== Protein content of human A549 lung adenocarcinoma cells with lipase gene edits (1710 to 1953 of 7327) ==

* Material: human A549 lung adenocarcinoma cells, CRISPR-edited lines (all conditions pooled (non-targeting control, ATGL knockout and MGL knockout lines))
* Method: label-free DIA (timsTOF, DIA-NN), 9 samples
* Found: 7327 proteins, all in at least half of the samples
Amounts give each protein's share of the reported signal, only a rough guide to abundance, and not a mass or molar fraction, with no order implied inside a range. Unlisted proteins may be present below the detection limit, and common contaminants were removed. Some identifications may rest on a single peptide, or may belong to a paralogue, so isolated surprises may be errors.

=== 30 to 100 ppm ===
* ABR
* ADRM1
* AGK
* AKAP1
* ANKFY1
* ANLN
* ARL6IP1
* ATAD1
* ATXN2
* BAG3
* BCAM
* BCAT2
* BCL2L1
* BLMH
* BMS1
* CCDC124
* CCDC97
* CD55
* CDC73
* CEACAM5
* CEBPZ
* CHD4
* CHMP4A
* CMBL
* COPS8
* CSTF3
* DBI
* DCBLD2
* DCTPP1
* DDAH2
* DDX50
* DHCR7
* DHX30
* DIAPH1
* DPY30
* DR1
* DRG2
* ECPAS
* EDC4
* ELAC2
* EMC2
* EMC7
* ENO2
* ENO3
* ESYT2
* EXOSC8
* FAHD1
* FAM107B
* FIS1
* FKBP11
* FN3KRP
* FTO
* G3BP2
* GAR1
* GEMIN4
* GET3
* GIGYF2
* GIPC1
* GMPPA
* GNA11
* GNA13
* GNB1
* GNPNAT1
* GOLPH3
* GPAT3
* GPX1
* HDGFL2
* HDHD5
* HGH1
* HIBCH
* HRAS
* HTATIP2
* IDH3B
* IDI1
* IGFBP2
* IGFBP4
* IMP4
* IMUP
* ITGA6
* KIF11
* LAMC1
* LGALS3BP
* LMO7
* LSM12
* MACROH2A2
* MAP3K20
* MAP7
* MAPK15
* MARCKSL1
* MARK2
* MCCC2
* ME2
* MEMO1
* MOB1B/MOB1A
* MORF4L2
* MPZL1
* MRPL22
* MRPS12
* MRPS16
* MRPS22
* MRPS26
* MRPS27
* MRPS31
* MTHFD2
* MTX1
* NBN
* NCBP1
* NCSTN
* NDUFA9
* NDUFAF4
* NDUFS4
* NECTIN2
* NHLRC2
* NOB1
* NOC2L
* NOL11
* NT5DC1
* NUCKS1
* NUMB
* NUMBL
* NUP160
* NUP35
* OSGEP
* OVCA2
* OXSR1
* P4HA1
* PABPN1
* PARVA
* PBK
* PCYT1A
* PDCD2L
* PDE12
* PELP1
* PFKFB3
* PFKL
* PGM2
* PIGT
* PLOD3
* PMVK
* PNN
* PNO1
* POF1B
* POLR1A
* POLR2B
* PPAT
* PPCS
* PPIF
* PRKAA1
* PRKAG1
* PRKRA
* PRPF40A
* PSME3IP1
* PSPC1
* PTBP3
* PTP4A1
* PWP1
* PYM1
* RAB3GAP2
* RAB4A
* RABGGTB
* RAD50
* RAP2B
* RBMS2
* RDH11
* RFT1
* RHEB
* RHOF
* RIC8A
* RNASEH2A
* RO60
* RPRD1B
* RRP1B
* RRP9
* RSF1
* SARS2
* SCAMP1
* SEC11A
* SEC16A
* SEPTIN11
* SERPINE1
* SFXN3
* SH2D4A
* SH3KBP1
* SHMT1
* SKIC8
* SLC25A24
* SMN1
* SMNDC1
* SON
* SPNS1
* SPTLC1
* SRP72
* SRRM1
* SRSF5
* SSR3
* STAMBP
* STAT5B
* SULT1A1
* SUPT4H1
* SUSD2
* SVIL
* TBL2
* TBL3
* TFPI2
* THOP1
* TM9SF4
* TMEM106B
* TMX4
* TOM1L1
* TOMM34
* TOMM7
* TPD52L1
* TPP2
* TRIM47
* TRIP12
* TRMT10C
* TSR1
* TUBGCP2
* UBE2C
* UBE2R2
* UBL4A
* UBR5
* UCK2
* UFL1
* UQCRQ
* USP15
* USP39
* UTP14A
* UTP18
* UTP20
* VAPB
* WASF2
* WBP11
* WDR12
* WDR36
* WDR74
* XPNPEP1
* YAP1
* YLPM1
* YME1L1
* ZMPSTE24
* ZNF428
* ZNF706
* ZNF768